**PPL – Periplakin, Homo sapiens (entries 1 to 234 of 702)**

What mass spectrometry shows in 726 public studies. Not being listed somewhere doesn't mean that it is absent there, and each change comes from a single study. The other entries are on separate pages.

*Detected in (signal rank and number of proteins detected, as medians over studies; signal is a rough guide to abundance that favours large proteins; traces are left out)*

  cervix	no. 6 of 460 (1 study)
  luminal progenitor cells	no. 35 of 5800 (1 study)
  cervical squamous cell carcinoma cells	no. 40 of 6300 (1 study)
  organotypic epidermis	no. 42 of 6700 (1 study)
  pericytes (Homo sapiens with Severe acute respiratory syndrome coronavirus 2)	no. 42 of 6500 (1 study)
  pericytes (Homo sapiens with Human immunodeficiency virus 1 with Severe acute respiratory syndrome coronavirus 2)	no. 47 of 6500 (1 study)
  pericytes	no. 48 of 6500 (1 study)
  buccal epithelial cells	no. 14 of 440 (1 study)
  uterine fluid	no. 33 of 2400 (1 study)
  epidermis	no. 30 of 1900 (5 studies, 16 to 450)
  MCF7 and T47D cells	no. 61 of 7400 (1 study)
  HaCaT cells (Homo sapiens with Human alphaherpesvirus 1)	no. 54 of 5800 (1 study)
  esophagus	no. 40 of 2800 (6 studies, 8 to 370)
  urothelial cells (Homo sapiens with BK polyomavirus)	no. 67 of 7500 (1 study)
  SNU-C5 cells	no. 72 of 8000 (1 study)
  SNU-C5 cells (Homo sapiens with Escherichia coli)	no. 81 of 9100 (1 study)
  urothelial cells	no. 76 of 7500 (1 study)
  ABC-1 cells	no. 51 of 3300 (1 study)
  bronchial epithelial cells (Homo sapiens with Severe acute respiratory syndrome-related coronavirus)	no. 72 of 5400 (1 study)
  bronchial epithelial cells (Homo sapiens with Severe acute respiratory syndrome coronavirus 2)	no. 77 of 5400 (1 study)
  esophageal epithelium	no. 53 of 2500 (1 study)
  synovial membrane	no. 91 of 7000 (1 study)
  nasal epithelium ALI culture (Homo sapiens with Severe acute respiratory syndrome coronavirus 2)	no. 77 of 4300 (1 study)
  nasal epithelium ALI culture	no. 78 of 4300 (1 study)
  NCI-H1568 cells	no. 100 of 7200 (1 study)
  olfactory mucosa	no. 74 of 3300 (1 study)
  skin organoid epidermis	no. 120 of 7100 (1 study)
  SU.86.86 cells	no. 120 of 7900 (1 study)
  pancreatic neuroendocrine neoplasm	no. 120 of 7000 (1 study)
  low-grade serous ovarian carcinoma cell lines	no. 110 of 5500 (1 study)
  BxPC-3 cells	no. 88 of 3300 (3 studies, 88 to 390)
  RERF-LC-KJ cells	no. 91 of 3300 (1 study)
  N/TERT-1 keratinocytes	no. 140 of 6900 (1 study)
  tumor	no. 140 of 6200 (1 study)
  vagina (microbial community with Homo sapiens)	no. 43 of 520 (1 study)
  inner foreskin	no. 46 of 580 (1 study)
  metastatic tumor	no. 87 of 2100 (1 study)
  honeycomb cyst airway	no. 120 of 3500 (1 study)
  epithelium overlying fibroblastic foci	no. 99 of 2500 (1 study)
  outer foreskin	no. 49 of 600 (1 study)
  amnion	no. 93 of 2100 (1 study)
  nasal mucosa	no. 140 of 4000 (1 study)
  SW1990 cells	no. 200 of 7000 (1 study)
  pancreatic duct-like organoids	no. 170 of 5200 (2 studies, 160 to 190)
  dermis	no. 120 of 2300 (3 studies, 100 to 500)
  bronchial epithelial cells	no. 150 of 3700 (3 studies, 79 to 490)
  small airway	no. 130 of 2600 (1 study)
  Caco-2 cells (Homo sapiens with Severe acute respiratory syndrome coronavirus 2)	no. 190 of 5100 (4 studies, 71 to 1200)
  pancreatic cancer cell lines	no. 160 of 3500 (1 study)
  HaCaT cells	no. 170 of 3200 (8 studies, middle half 120 to 360)
  pancreatic tumor epithelium	no. 180 of 3200 (1 study)
  ocular surface	no. 140 of 1600 (1 study)
  skin	no. 170 of 1900 (14 studies, middle half 120 to 200)
  HPAF-II cells	no. 250 of 3800 (2 studies, 200 to 300)
  Panc 10.05 cells	no. 300 of 5500 (1 study)
  ovarian carcinoma	no. 280 of 4400 (1 study)
  air-liquid interface bronchial epithelial cultures (Homo sapiens with Rhinovirus C)	no. 200 of 1900 (1 study)
  renal proximal tubular epithelial cells	no. 400 of 7500 (1 study)
  retinal pigment epithelium	no. 390 of 7100 (1 study)
  synovial fibroblasts	no. 300 of 4100 (2 studies, 120 to 480)
  alveoli	no. 180 of 1400 (1 study)
  Capan-2 cells	no. 290 of 3700 (2 studies, 110 to 470)
  Hep3B2.1-7 cells	no. 400 of 6600 (1 study)
  stratum corneum	no. 290 of 3500 (1 study)
  hair shaft	no. 100 of 440 (2 studies, 69 to 140)
  interventricular septum	no. 380 of 5400 (1 study)
  decidua	no. 220 of 1900 (1 study)
  epidermis of skin equivalent	no. 320 of 3700 (1 study)
  brown adipocytes	no. 290 of 3100 (1 study)
  BT12 cells	no. 260 of 2400 (1 study)
  mammary epithelial and breast cancer cell lines	no. 350 of 4300 (1 study)
  Calu-3 cells	no. 470 of 7400 (2 studies, 110 to 830)
  gingival crevicular fluid (Homo sapiens with microbial community)	no. 270 of 2500 (1 study)
  head and neck squamous cell carcinoma tumor	no. 530 of 9200 (1 study)
  gingiva	no. 220 of 1400 (1 study)
  Calu-3 cells (Homo sapiens with Severe acute respiratory syndrome coronavirus 2)	no. 500 of 7400 (4 studies, 50 to 1800)
  saliva (microbial community with Homo sapiens)	no. 200 of 1200 (2 studies, 120 to 290)
  tear fluid and conjunctival cells	no. 190 of 1100 (1 study)
  renal proximal tubular epithelial cells (Homo sapiens with BK polyomavirus)	no. 520 of 7500 (1 study)
  SiHa cells (Homo sapiens with Human papillomavirus type 16)	no. 390 of 3900 (1 study)
  metastatic pancreatic ductal adenocarcinoma tumor	no. 520 of 7000 (1 study)
  gastric cancer cell lines	no. 540 of 7500 (1 study)
  TT cells	no. 570 of 8100 (1 study)
  kidney tubulointerstitium	no. 530 of 6800 (1 study)
  colon organoids	no. 370 of 3300 (3 studies, 360 to 2200)
  enteroids	no. 510 of 6300 (1 study)
  pancreatic ductal adenocarcinoma cells	no. 240 of 1400 (1 study)
  craniopharyngioma	no. 390 of 3600 (1 study)
  alveolar type 2 epithelial cells	no. 330 of 2600 (1 study)
  AGS cells	no. 480 of 5300 (3 studies, 420 to 1800)
  epidermal keratinocytes	no. 360 of 2900 (3 studies, 230 to 650)
  urinary bladder	no. 360 of 3100 (2 studies, 140 to 590)
  choroid plexus organoids	no. 530 of 6300 (1 study)
  iPSC-derived retinal pigment epithelium	no. 590 of 7600 (1 study)
  valve interstitial cells	no. 600 of 7600 (1 study)
  EBC-1 cells	no. 490 of 5000 (2 studies, 62 to 920)
  LS1034 cells	no. 620 of 7900 (1 study)
  intestinal epithelial cell monolayers	no. 520 of 5500 (1 study)
  Caco-2 cells	no. 520 of 5200 (5 studies, 190 to 1300)
  adipose-derived stem cells	no. 410 of 3100 (1 study)
  SCaBER cells	no. 560 of 5400 (1 study)
  lung	no. 430 of 3100 (11 studies, middle half 200 to 530)
  T47D cells	no. 590 of 5600 (5 studies, 180 to 2200)
  lens	no. 240 of 880 (2 studies, 160 to 310)
  SQ20B cells	no. 460 of 3200 (1 study)
  muscle-tendon tissue	no. 440 of 3000 (1 study)
  soleus muscle	no. 550 of 4700 (2 studies, 220 to 890)
  prostate cancer organoids	no. 690 of 7100 (1 study)
  cancer cell lines	no. 670 of 6600 (1 study)
  HPAC cells	no. 540 of 4300 (2 studies, 280 to 800)
  fibroblastic foci	no. 430 of 2700 (1 study)
  myospheres	no. 420 of 2500 (1 study)
  urothelial tumoroids	no. 520 of 3800 (1 study)
  BT-20 cells	no. 660 of 6000 (2 studies, 63 to 1300)
  endometrial organoids	no. 280 of 1100 (1 study)
  Huh7 cells (Homo sapiens with Severe acute respiratory syndrome coronavirus 2)	no. 570 of 4200 (1 study)
  HFFF2 cells (Homo sapiens with Human betaherpesvirus 5)	no. 730 of 6800 (1 study)
  ovarian tumor	no. 760 of 7300 (3 studies, 680 to 880)
  exocrine pancreas parenchyma	no. 450 of 2500 (1 study)
  pleura	no. 680 of 5500 (1 study)
  proximal tubular epithelial cells	no. 730 of 6400 (1 study)
  cardiac fibroblasts	no. 520 of 3200 (2 studies, 360 to 680)
  bone marrow mesenchymal stromal cells	no. 640 of 4800 (2 studies, 84 to 1200)
  lung tumor	no. 640 of 4700 (5 studies, 410 to 2100)
  SW480 and SW620 cells	no. 560 of 3700 (1 study)
  HBLAK cells	no. 460 of 2400 (1 study)
  lens capsule	no. 250 of 700 (2 studies, 180 to 320)
  PL45 cells	no. 480 of 2500 (1 study)
  myocardium	no. 520 of 2800 (1 study)
  H441 cells	no. 850 of 7600 (3 studies, 200 to 1300)
  DKFZ-BT66 cells	no. 750 of 5700 (1 study)
  HBEC3-KT cells	no. 690 of 4600 (1 study)
  pancreatic tumor	no. 730 of 5100 (4 studies, 400 to 860)
  anterior lens capsule	no. 760 of 5500 (1 study)
  lung airway cells	no. 410 of 1500 (1 study)
  pancreatic stroma	no. 480 of 2000 (1 study)
  nasal secretions	no. 400 of 1400 (1 study)
  pancreatic cancer cells	no. 850 of 6300 (1 study)
  ARPE-19 cells	no. 870 of 6600 (2 studies, 210 to 1500)
  OE33 cells	no. 730 of 4600 (2 studies, 620 to 830)
  low-grade serous ovarian cancer cells	no. 630 of 3400 (1 study)
  saliva	no. 300 of 740 (9 studies, middle half 64 to 480)
  prostate	no. 750 of 4700 (2 studies, 610 to 880)
  kidney tubules	no. 770 of 5000 (1 study)
  skeletal muscle fibers	no. 530 of 2300 (4 studies, 320 to 1100)
  trophoblast stem cells	no. 800 of 5200 (2 studies, 86 to 1500)
  liver spheroids	no. 680 of 3700 (2 studies, 440 to 920)
  iPSC-derived astrocytes (Homo sapiens with JC polyomavirus)	no. 1000 of 7600 (1 study)
  placenta barrier model	no. 980 of 7000 (1 study)
  carotid atherosclerotic plaque	no. 650 of 3000 (2 studies, 160 to 1100)
  oral squamous cell carcinoma	no. 800 of 4600 (1 study)
  inner limiting membrane	no. 310 of 670 (1 study)
  COR-L24 cells	no. 1100 of 8500 (1 study)
  CFPAC-1 cells	no. 570 of 2300 (1 study)
  OVCAR-3 cells	no. 1000 of 7300 (3 studies, 650 to 1500)
  intestine	no. 570 of 2200 (1 study)
  embryoid bodies	no. 1000 of 7200 (1 study)
  melanoma	no. 960 of 6100 (2 studies, 160 to 1800)
  breast tumor	no. 790 of 4100 (7 studies, 180 to 1600)
  maternal-fetal contact region	no. 430 of 1200 (1 study)
  cultured breast cell line	no. 1000 of 6900 (1 study)
  LM3 cells	no. 900 of 5300 (1 study)
  DLD-1 cells	no. 770 of 3800 (9 studies, middle half 610 to 2000)
  amniotic fluid cells	no. 520 of 1800 (3 studies, 460 to 680)
  skeletal muscle myotubes	no. 730 of 3400 (2 studies, 520 to 950)
  hepatocyte-like cells	no. 730 of 3300 (1 study)
  lymph node perfusate	no. 490 of 1500 (1 study)
  BEAS-2B cells	no. 910 of 5100 (2 studies, 510 to 1300)
  H292 cells	no. 520 of 1700 (1 study)
  tonsil	no. 910 of 5000 (1 study)
  LPS141 cells	no. 1100 of 6600 (1 study)
  SK-BR-3 cells	no. 970 of 5600 (3 studies, 930 to 2100)
  patient-derived glioblastoma cells	no. 830 of 4100 (1 study)
  breast	no. 680 of 2600 (5 studies, 220 to 770)
  VM-Cub-1 cells	no. 650 of 2400 (1 study)
  dermal interstitial fluid	no. 480 of 1300 (1 study)
  thyroid gland	no. 850 of 4000 (3 studies, 180 to 960)
  kidney tubular epithelial cells	no. 1300 of 9200 (1 study)
  induced hepatocytes	no. 1000 of 5900 (1 study)
  pancreatic islets	no. 940 of 4700 (3 studies, 220 to 2400)
  lung alveoli	no. 580 of 1700 (1 study)
  patient-derived tumoroids	no. 1100 of 6600 (1 study)
  CaOV3 cells	no. 1000 of 5000 (1 study)
  skin tumor	no. 1100 of 6500 (1 study)
  NIH:OVCAR-3 cells	no. 990 of 4900 (1 study)
  JSQ-3 cells	no. 810 of 3300 (1 study)
  tear fluid	no. 740 of 2700 (6 studies, 150 to 1200)
  SNU-387 cells	no. 1100 of 6300 (2 studies, 840 to 1400)
  cardiac organoids	no. 1200 of 6600 (1 study)
  dental plaque (microbial community with Homo sapiens)	no. 720 of 2500 (1 study)
  SNU-423 cells	no. 1200 of 6600 (1 study)
  upper respiratory tract swabs (Homo sapiens with Severe acute respiratory syndrome coronavirus 2)	no. 510 of 1200 (1 study)
  A431/CCKBR cells	no. 880 of 3500 (1 study)
  cultured cancer cells	no. 1400 of 8300 (1 study)
  prostate cancer cells	no. 1200 of 7100 (3 studies, 780 to 5000)
  OECM-1 cells	no. 1200 of 6700 (1 study)
  urine	no. 520 of 1200 (6 studies, 32 to 780)
  lung adenocarcinoma cells	no. 1300 of 7100 (2 studies, 700 to 1800)
  skull	no. 1100 of 5100 (1 study)
  tumor pericytes	no. 1100 of 5600 (1 study)
  skeletal muscle	no. 860 of 3300 (4 studies, 270 to 2800)
  BT-474 cells	no. 1200 of 5800 (4 studies, 200 to 2500)
  appendix	no. 680 of 2000 (1 study)
  sputum	no. 720 of 2200 (2 studies, 120 to 1300)
  lymph node	no. 690 of 2000 (1 study)
  visceral adipose tissue	no. 680 of 1900 (2 studies, 680 to 690)
  MCF-7 cells	no. 1100 of 5000 (27 studies, middle half 460 to 1800)
  A549 cells (Homo sapiens with Simian adenovirus Y25 with Severe acute respiratory syndrome coronavirus 2)	no. 1300 of 6400 (1 study)
  MCF10A cells	no. 1100 of 4500 (10 studies, middle half 460 to 1500)
  left ventricle	no. 1200 of 5800 (2 studies, 530 to 1900)
  HCT-15 cells	no. 1200 of 5900 (2 studies, 1000 to 1400)
  iPSC-derived macrophages	no. 1600 of 9100 (1 study)
  iPSC-derived astrocytes	no. 1300 of 6800 (4 studies, 980 to 2100)
  pancreas	no. 1300 of 6200 (3 studies, 480 to 2200)
  HepaRG cells	no. 770 of 2200 (3 studies, 220 to 1100)
  colorectal cancer organoids	no. 1300 of 6200 (3 studies, 340 to 1800)
  breast lobules	no. 490 of 900 (1 study)
  subcutaneous adipose tissue	no. 920 of 3100 (4 studies, 620 to 1600)
  keratinocytes	no. 1100 of 4200 (4 studies, 29 to 2600)
  SCC61 cells	no. 960 of 3300 (1 study)
  hepatocytes	no. 1000 of 3500 (7 studies, 610 to 1600)
  anus	no. 880 of 2600 (1 study)
  LM2 cells	no. 1500 of 7400 (1 study)
  rectal cancer	no. 1100 of 4000 (1 study)
  sweat	no. 540 of 920 (2 studies, 530 to 540)
  gastric tumor tissue	no. 680 of 1500 (1 study)
  hESC-derived organoids	no. 1500 of 7200 (1 study)
  hepatic progenitor cells	no. 1000 of 3400 (1 study)
  LS180 cells	no. 1900 of 11000 (1 study)
  kidney cortex	no. 1200 of 4600 (2 studies, 380 to 2100)
  skin dermal-epidermal junction	no. 540 of 920 (1 study)
  aortic smooth muscle cells	no. 1300 of 5300 (1 study)
  kidney	no. 1100 of 3600 (6 studies, 270 to 2700)
  MDA-MB-231 cells	no. 1200 of 4400 (16 studies, middle half 500 to 2000)